# Uncharacterized protein (LOC100780806), Glycine max

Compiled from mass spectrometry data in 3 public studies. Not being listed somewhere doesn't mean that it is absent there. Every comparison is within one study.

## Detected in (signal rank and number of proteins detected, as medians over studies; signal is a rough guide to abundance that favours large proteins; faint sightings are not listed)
- alternative protein food; no. 500 of 4300 (1 study)
- tofu; no. 510 of 1300 (1 study)
- seed; no. 830 of 3500 (1 study)
- miso (microbial community with Glycine max); no. 540 of 1200 (1 study)